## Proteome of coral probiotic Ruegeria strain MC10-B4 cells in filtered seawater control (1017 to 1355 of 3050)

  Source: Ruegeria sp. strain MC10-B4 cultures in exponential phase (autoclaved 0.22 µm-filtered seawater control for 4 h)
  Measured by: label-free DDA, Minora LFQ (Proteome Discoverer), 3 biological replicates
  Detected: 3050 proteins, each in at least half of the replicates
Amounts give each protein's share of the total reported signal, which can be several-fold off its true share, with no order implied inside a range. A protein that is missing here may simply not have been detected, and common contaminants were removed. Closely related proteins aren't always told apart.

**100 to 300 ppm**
Id	Protein
A5_00659	Ribokinase
A5_00777	hypothetical protein
A5_01188	Aerobic cobaltochelatase subunit CobT
A5_01435	Histidine--tRNA ligase
A5_01864	Poly(3-hydroxyalkanoate) polymerase subunit PhaC
A5_02063	Efflux pump periplasmic linker BepF
A5_02233	hypothetical protein
A5_02261	Fumarate hydratase class II
A5_02285	3-hydroxyacyl-[acyl-carrier-protein] dehydratase FabZ
A5_02461	Xanthine phosphoribosyltransferase
A5_02557	Sec-independent protein translocase protein TatA
A5_02678	Peptide chain release factor RF2
A5_03271	hypothetical protein
A5_03650	Mesaconyl-CoA hydratase
A5_04013	putative phosphite transport system-binding protein PtxB
B4_00112	Sulfite dehydrogenase subunit A
B4_00145	Elongation factor G
B4_00162	Protein translocase subunit SecE
B4_00203	50S ribosomal protein L29
B4_00237	hypothetical protein
B4_00273	2-keto-3-deoxy-L-fuconate dehydrogenase
B4_00658	Bifunctional riboflavin kinase/FMN adenylyltransferase
B4_00744	Hydrogen peroxide-inducible genes activator
B4_00843	S-formylglutathione hydrolase
B4_00846	hypothetical protein
B4_00851	Imidazolonepropionase
B4_00986	hypothetical protein
B4_01008	Inner membrane protein YbhL
B4_01011	Quinone oxidoreductase 1
B4_01060	hypothetical protein
B4_01158	hypothetical protein
B4_01355	Isoquinoline 1-oxidoreductase subunit beta
B4_01358	Kynureninase
B4_01363	hypothetical protein
B4_01406	Glutamine--fructose-6-phosphate aminotransferase [isomerizing]
B4_01412	Acyl-CoA dehydrogenase, short-chain specific
B4_01524	V-type sodium ATPase subunit B
B4_01530	V-type ATP synthase alpha chain
B4_01648	putative D-xylose utilization operon transcriptional repressor
B4_01682	Nicotinate-nucleotide--dimethylbenzimidazole phosphoribosyltransferase
B4_01712	Iron-sulfur cluster carrier protein
B4_01864	Protein QmcA
B4_01899	Phosphoribosylformylglycinamidine synthase subunit PurL
B4_01900	hypothetical protein
B4_01912	1,2-epoxyphenylacetyl-CoA isomerase
B4_01956	Regulator of sigma-E protease RseP
B4_01962	3-hydroxyacyl-[acyl-carrier-protein] dehydratase FabZ
B4_02025	2-hydroxychromene-2-carboxylate isomerase
B4_02059	UDP-3-O-acylglucosamine N-acyltransferase
B4_02133	Carboxylesterase 2
B4_02159	Anthranilate phosphoribosyltransferase
B4_02174	Ribonuclease D
B4_02222	RNA-binding protein Hfq
B4_02264	putative protein YhaZ
B4_02309	LPS-assembly protein LptD
B4_02319	Hippurate hydrolase
B4_02368	Phosphate acyltransferase
B4_02381	Arginine--tRNA ligase
B4_02576	hypothetical protein
B4_02676	hypothetical protein
B4_02835	Holliday junction ATP-dependent DNA helicase RuvB
B4_02847	hypothetical protein
B4_02859	(R)-benzylsuccinyl-CoA dehydrogenase
B4_02882	L-lactate dehydrogenase
B4_02891	N-(5'-phosphoribosyl)anthranilate isomerase
B4_02936	hypothetical protein
B4_03025	Methionyl-tRNA formyltransferase
B4_03028	Cystathionine beta-lyase PatB
B4_03044	Pyruvate dehydrogenase complex repressor
B4_03045	Phosphate import ATP-binding protein PstB
B4_03399	Putative xanthine dehydrogenase molybdenum-binding subunit XdhA
B4_03675	Long-chain-fatty-acid--CoA ligase
B4_03896	Succinate--CoA ligase
B4_03969	hypothetical protein
B4_03971	Glutamine-dependent NAD(+) synthetase
B4_04009	Nicotinate phosphoribosyltransferase
B4_04086	hypothetical protein
B4_04187	Solute-binding protein
B4_04281	Tn3 family transposase TnXax1
B4_04317	hypothetical protein
B4_04547	cytosol aminopeptidase
B4_04694	Ribonuclease D
B4_04702	hypothetical protein
B4_04810	4-formylbenzenesulfonate dehydrogenase TsaC1/TsaC2
B4_04930	Metalloprotease PmbA
B4_05266	hypothetical protein
BG7_00289	C4-dicarboxylate-binding periplasmic protein DctP
BG7_00598	hypothetical protein
BG7_00942	hypothetical protein

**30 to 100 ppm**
Id	Description
A5_00082	hypothetical protein
A5_00155	Lysine 6-dehydrogenase
A5_00231	2-hydroxy-3-oxopropionate reductase
A5_00264	Branched-chain-amino-acid aminotransferase
A5_00339	hypothetical protein
A5_00359	Universal stress protein F
A5_00436	Ribonuclease PH
A5_00557	Inositol 2-dehydrogenase/D-chiro-inositol 3-dehydrogenase
A5_00804	Leucine--tRNA ligase
A5_00866	Holliday junction ATP-dependent DNA helicase RuvB
A5_00888	hypothetical protein
A5_01306	Corrinoid adenosyltransferase
A5_01439	hypothetical protein
A5_01515	Carbamoyl-phosphate synthase large chain
A5_01625	Choline-sulfatase
A5_01906	Signal recognition particle receptor FtsY
A5_02018	Vitamin B12 import ATP-binding protein BtuD
A5_02158	Hypoxanthine phosphoribosyltransferase
A5_02235	hypothetical protein
A5_02252	Ribonuclease E
A5_02405	GTP-binding protein TypA/BipA
A5_02422	Ribosomal RNA large subunit methyltransferase E
A5_02611	Tyrosine--tRNA ligase
A5_02708	Dihydrolipoyllysine-residue acetyltransferase component of pyruvate dehydrogenase complex
A5_02824	6,7-dimethyl-8-ribityllumazine synthase
A5_03188	NADH-quinone oxidoreductase subunit I
A5_03243	Malate synthase G
A5_03339	Adenine phosphoribosyltransferase
A5_03354	DNA topoisomerase 1
A5_03356	putative succinyl-CoA:3-ketoacid coenzyme A transferase subunit B
A5_03387	Holliday junction ATP-dependent DNA helicase RuvB
A5_03414	(R)-benzylsuccinyl-CoA dehydrogenase
A5_03673	Argininosuccinate lyase
A5_03692	Electron transfer flavoprotein-ubiquinone oxidoreductase
A5_04129	Periplasmic dipeptide transport protein
A5_04163	hypothetical protein
B4_00079	Acetyl-CoA acetyltransferase
B4_00122	hypothetical protein
B4_00144	putative ABC transporter ATP-binding protein YejF
B4_00232	Glutamine transport ATP-binding protein GlnQ
B4_00239	hypothetical protein
B4_00315	HTH-type transcriptional activator AmpR
B4_00434	ATP phosphoribosyltransferase
B4_00523	hypothetical protein
B4_00618	hypothetical protein
B4_00635	Cyclohexadienyl dehydrogenase
B4_00670	N5-carboxyaminoimidazole ribonucleotide synthase
B4_00678	hypothetical protein
B4_00683	Leucine-responsive regulatory protein
B4_00691	Pyrroline-5-carboxylate reductase
B4_00698	Beta-ketodecanoyl-[acyl-carrier-protein] synthase
B4_00742	Leucine-responsive regulatory protein
B4_00857	putative nicotinate-nucleotide pyrophosphorylase [carboxylating]
B4_00858	putative nicotinate-nucleotide pyrophosphorylase [carboxylating]
B4_00876	Amidophosphoribosyltransferase
B4_00877	Glutamate--isopropylamine ligase
B4_00878	3,6-anhydro-alpha-L-galactose dehydrogenase
B4_00890	Fructokinase
B4_00912	hypothetical protein
B4_00917	hypothetical protein
B4_00922	UDP-N-acetylglucosamine--peptide N-acetylglucosaminyltransferase GtfA subunit
B4_00924	Bifunctional polymyxin resistance protein ArnA
B4_00927	hypothetical protein
B4_00934	hypothetical protein
B4_00990	hypothetical protein
B4_00993	Ectoine hydrolase
B4_01010	HTH-type transcriptional regulator HdfR
B4_01021	hypothetical protein
B4_01033	HTH-type transcriptional regulator BetI
B4_01036	hypothetical protein
B4_01109	UDP-N-acetylmuramoyl-L-alanyl-D-glutamate--2, 6-diaminopimelate ligase
B4_01157	putative GTP-binding protein EngB
B4_01264	hypothetical protein
B4_01275	tRNA-modifying protein YgfZ
B4_01285	hypothetical protein
B4_01293	Lactoylglutathione lyase
B4_01297	hypothetical protein
B4_01366	Oligopeptide transport system permease protein OppC
B4_01411	8-amino-3,8-dideoxy-alpha-D-manno-octulosonate transaminase
B4_01423	NADH-quinone oxidoreductase subunit B
B4_01532	hypothetical protein
B4_01553	Riboflavin biosynthesis protein RibD
B4_01558	Riboflavin synthase
B4_01572	Octopine permease ATP-binding protein P
B4_01593	L-serine dehydratase TdcG
B4_01615	hypothetical protein
B4_01631	hypothetical protein
B4_01645	Ubiquinone hydroxylase UbiL
B4_01660	hypothetical protein
B4_01668	dTDP-3,4-didehydro-2,6-dideoxy-alpha-D-glucose 3-reductase
B4_01693	hypothetical protein
B4_01695	2-methoxy-6-polyprenyl-1,4-benzoquinol methylase, mitochondrial
B4_01708	hypothetical protein
B4_01716	Inosine-5'-monophosphate dehydrogenase
B4_01763	hypothetical protein
B4_01799	hypothetical protein
B4_01804	Polyphosphate:NDP phosphotransferase 3
B4_01805	Polyphosphate:NDP phosphotransferase 3
B4_01811	hypothetical protein
B4_01833	Molybdenum cofactor insertion chaperone PaoD
B4_01842	Translation initiation factor IF-3
B4_01893	hypothetical protein
B4_01896	Glutaredoxin 4
B4_01902	HTH-type transcriptional regulator GltC
B4_01905	Glutamate racemase
B4_01943	Aminopyrimidine aminohydrolase
B4_01945	Methanethiol oxidase
B4_02010	hypothetical protein
B4_02012	hypothetical protein
B4_02027	Acyl-CoA thioesterase 2
B4_02083	Protein RecA
B4_02094	hypothetical protein
B4_02137	(R)-citramalate synthase
B4_02140	Arginine--pyruvate transaminase AruH
B4_02151	Pyridoxine/pyridoxamine 5'-phosphate oxidase
B4_02160	Indole-3-glycerol phosphate synthase
B4_02162	Cyclic pyranopterin monophosphate synthase
B4_02175	Phosphoribosylglycinamide formyltransferase
B4_02176	Phosphoribosylformylglycinamidine cyclo-ligase
B4_02217	Delta-aminolevulinic acid dehydratase
B4_02219	Acyl-homoserine lactone acylase QuiP
B4_02224	Trk system potassium uptake protein TrkA
B4_02235	Bifunctional enzyme IspD/IspF
B4_02239	Replicative DNA helicase
B4_02252	3-oxoacyl-[acyl-carrier-protein] reductase FabG
B4_02316	Peptide chain release factor RF1
B4_02321	Pyrimidine-specific ribonucleoside hydrolase RihA
B4_02358	Tyrosine--tRNA ligase
B4_02386	Exodeoxyribonuclease
B4_02404	hypothetical protein
B4_02425	Penicillin-binding protein 1A
B4_02426	N-acetylmuramoyl-L-alanine amidase AmiC
B4_02483	Endolytic murein transglycosylase
B4_02486	1-(5-phosphoribosyl)-5-[(5- phosphoribosylamino)methylideneamino] imidazole-4-carboxamide isomerase
B4_02503	Bifunctional NAD(P)H-hydrate repair enzyme Nnr
B4_02504	Nitrogen regulatory protein P-II
B4_02537	Protein translocase subunit SecD
B4_02619	Dihydroorotate dehydrogenase (quinone)
B4_02623	hypothetical protein
B4_02625	hypothetical protein
B4_02639	Uracil phosphoribosyltransferase
B4_02690	putative metallo-hydrolase
B4_02693	Beta-lactamase hydrolase-like protein
B4_02722	HTH-type transcriptional regulator HdfR
B4_02732	putative GTPase
B4_02757	Serine--glyoxylate aminotransferase
B4_02762	Phosphoenolpyruvate-protein phosphotransferase
B4_02763	hypothetical protein
B4_02764	Aspartate kinase Ask_LysC
B4_02806	Type 3 secretion system secretin
B4_02832	Tol-Pal system protein TolQ
B4_02871	Outer membrane protein assembly factor BamA
B4_02900	Cytidylate kinase
B4_02920	2-haloalkanoic acid dehalogenase
B4_02922	L-threo-3-hydroxyaspartate ammonia-lyase
B4_02926	D-galactonate dehydratase
B4_02931	D-amino acid dehydrogenase
B4_02954	Alpha-D-ribose 1-methylphosphonate 5-triphosphate synthase subunit PhnL
B4_02960	Alpha-D-ribose 1-methylphosphonate 5-triphosphate synthase subunit PhnG
B4_02971	hypothetical protein
B4_02972	DNA topoisomerase 4 subunit A
B4_02990	Phosphoenolpyruvate carboxykinase (ATP)
B4_03002	
B4_03014	DNA-directed RNA polymerase subunit omega
B4_03041	Chromosome partition protein Smc
B4_03043	2-aminoadipate transaminase
B4_03057	hypothetical protein
B4_03062	HTH-type transcriptional regulator DmlR
B4_03080	50S ribosomal protein L31
B4_03091	hypothetical protein
B4_03114	hypothetical protein
B4_03125	hypothetical protein
B4_03143	Dihydroanticapsin 7-dehydrogenase
B4_03183	hypothetical protein
B4_03201	putative D-xylose utilization operon transcriptional repressor
B4_03226	Gluconate 5-dehydrogenase
B4_03238	Guanidinopropionase
B4_03246	D-xylose-binding periplasmic protein
B4_03266	hypothetical protein
B4_03407	Gamma-glutamylputrescine oxidoreductase
B4_03411	Acyl-CoA dehydrogenase
B4_03464	Inositol 2-dehydrogenase/D-chiro-inositol 3-dehydrogenase
B4_03468	5-deoxy-glucuronate isomerase
B4_03492	putative zinc protease
B4_03559	2,4-dienoyl-CoA reductase
B4_03570	Nicotinamide-nucleotide amidohydrolase PncC
B4_03618	Arsenate reductase
B4_03703	hypothetical protein
B4_03740	Uroporphyrinogen decarboxylase
B4_03764	hypothetical protein
B4_03769	Catalase-related peroxidase
B4_03779	hypothetical protein
B4_03800	Polyphosphate:NDP phosphotransferase 1
B4_03819	Molybdenum cofactor biosynthesis protein B
B4_03836	Sulfur carrier protein FdhD
B4_03843	Transcription elongation factor GreA
B4_03865	Argininosuccinate lyase
B4_03877	hypothetical protein
B4_03917	Ethylmalonyl-CoA mutase
B4_03964	Cell shape-determining protein MreC
B4_03996	hypothetical protein
B4_04165	hypothetical protein
B4_04272	hypothetical protein
B4_04297	3-oxoacyl-[acyl-carrier-protein] reductase FabG
B4_04318	hypothetical protein
B4_04357	Arginine biosynthesis bifunctional protein ArgJ
B4_04376	Chaperone protein DnaJ
B4_04400	L-threonine dehydratase biosynthetic IlvA
B4_04419	Heat-inducible transcription repressor HrcA
B4_04451	RecBCD enzyme subunit RecB
B4_04465	hypothetical protein
B4_04475	Tyrosine-protein kinase etk
B4_04485	Chaperone protein TorD
B4_04535	Long-chain-fatty-acid--CoA ligase FadD15
B4_04549	Carbonic anhydrase 1
B4_04582	hypothetical protein
B4_04606	Ureidoglycolate lyase
B4_04667	hypothetical protein
B4_04701	hypothetical protein
B4_04711	Ubiquinone biosynthesis O-methyltransferase
B4_04724	2-amino-3-ketobutyrate coenzyme A ligase
B4_04728	Ubiquinone/menaquinone biosynthesis C-methyltransferase UbiE
B4_04730	putative enoyl-CoA hydratase echA8
B4_04767	Maleate isomerase
B4_04794	hypothetical protein
B4_04795	hypothetical protein
B4_04806	Penicillin-insensitive murein endopeptidase
B4_04835	hypothetical protein
B4_04847	Glycine cleavage system H protein
B4_04859	Phosphoserine aminotransferase
B4_04886	Succinyl-diaminopimelate desuccinylase
B4_04889	Ribonuclease R
B4_04937	hypothetical protein
B4_04987	hypothetical protein
B4_05096	hypothetical protein
B4_05341	DNA mismatch repair protein MutL
B4_05383	hypothetical protein
B4_05384	3-ketosteroid-9-alpha-monooxygenase, ferredoxin reductase component
B4_05611	hypothetical protein
B4_05724	Protein virC1
BG7_00013	hypothetical protein
BG7_00058	Ribosome-recycling factor
BG7_00593	V-type proton ATPase subunit E
BG7_01443	Pyruvate kinase
BG7_01739	Polyphosphate:NDP phosphotransferase 1
BG7_02164	Photosynthetic apparatus regulatory protein RegA
BG7_02263	putative parvulin-type peptidyl-prolyl cis-trans isomerase
BG7_02440	Ribokinase
BG7_02460	4-hydroxy-tetrahydrodipicolinate reductase
BG7_04093	Isocitrate dehydrogenase